Title: NCE103 – Carbonic anhydrase in Saccharomyces cerevisiae

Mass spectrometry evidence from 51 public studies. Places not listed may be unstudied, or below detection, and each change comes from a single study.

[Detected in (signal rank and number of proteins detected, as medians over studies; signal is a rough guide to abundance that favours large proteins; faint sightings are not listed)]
- meiotic cells — no. 680 of 2600 (1 study)
- cultured cells — no. 1000 of 3400 (40 studies, middle half 680 to 1500)

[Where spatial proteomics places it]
- cytosol — yeast cells

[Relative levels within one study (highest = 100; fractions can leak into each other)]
- fractions of cultured cells: cytosol 100, 3,000 g pellet 35, 24,000 g pellet 29, 1,000 g pellet 26, down to 78,000 g pellet 9

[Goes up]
- tunicamycin (4 h) vs untreated — wild-type Saccharomyces cerevisiae cells grown in SCD medium — 3.8x (n=4)
- tunicamycin (2 h) vs untreated — wild-type Saccharomyces cerevisiae cells grown in SCD medium — 3.8x (n=4)
- rpn4 deletion vs wild type, both untreated — wild-type Saccharomyces cerevisiae cells grown in SCD medium — 9x (n=4)
- nitrogen limitation (C/N 30) vs carbon limitation — Saccharomyces cerevisiae chemostat cultures at dilution rate 0.2 per hour — 1.5x (n=2)
- nitrogen limitation (C/N 50) vs carbon limitation — Saccharomyces cerevisiae chemostat cultures at dilution rate 0.2 per hour — 1.7x (n=2)
- nitrogen limitation (C/N 115) vs carbon limitation — Saccharomyces cerevisiae chemostat cultures at dilution rate 0.2 per hour — 3.6x (n=2)
- ups1Δ vs wild type — Saccharomyces cerevisiae cells grown in synthetic complete glucose medium — 1.9x (n=4)
- Zeocin vs untreated, in nhp6a nhp6b double deletion cells — whole-cell extract of alpha-factor G1-arrested Saccharomyces cerevisiae cells — 1.3x (n=3)
- UPF3 deletion vs wild type — Saccharomyces cerevisiae cells — 3.1x (n=4)
- ubc4 deletion vs wild type — exponentially growing Saccharomyces cerevisiae W303 cells in YEPD medium at 25 °C — 1.5x (n=3)
- heat stress (39 C) vs unstressed — formaldehyde cross-linked total lysate (low-speed clarified) of Saccharomyces cerevisiae cells expressing Myc-tagged Tpk3 — 3.9x (n=3)
- heat stress (39 C) vs unstressed, supernatant fraction — high-speed sedimentation fractions of cross-linked lysate of Saccharomyces cerevisiae cells expressing Myc-tagged Tpk3 — 2.9x (n=3)
- 2 h glycerol at 37°C vs glucose, wild type — Saccharomyces cerevisiae BY4741 cells — 19x (n=4)
- desiccated and rehydrated soluble fraction vs total lysate — clarified lysate of Saccharomyces cerevisiae BY4742 cells from log-phase culture — 1.7x (n=3)
- ethanol vs glucose as carbon source, wild type — Saccharomyces cerevisiae cells — 4.3x (n=4)
- prior heat shock vs no heat shock, 1 h glucose starvation — haploid Saccharomyces cerevisiae cells grown in SCD medium — 1.7x (n=4)

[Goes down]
- NatA knockout vs wild type, both grown on glycerol — BY4741 yeast cells — 2.8x (n=3)
- 2 h recovery vs YPE growth, wild type — Saccharomyces cerevisiae cells — 5.2x (n=3)
- 10 h vs 0 h in sporulation medium — diploid SK1 budding yeast cells — 2.7x (n=3)
- atg13 deletion vs wild type, both under nitrogen starvation — Saccharomyces cerevisiae W303-derived yeast cells — 2x (n=3)
- atg13 pho81 double deletion vs wild type, both under nitrogen starvation — Saccharomyces cerevisiae W303-derived yeast cells — 3.4x (n=3)

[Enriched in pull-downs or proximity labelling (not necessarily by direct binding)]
- HA-PUB1 WT pull-down vs background control pull-down — anti-HA pull-downs from Saccharomyces cerevisiae cell lysates — quantified only in PUB1 WT (n=5)
- HA-PUB1 mutant N pull-down vs background control pull-down — anti-HA pull-downs from Saccharomyces cerevisiae cell lysates — quantified only in PUB1 mutant N (n=5)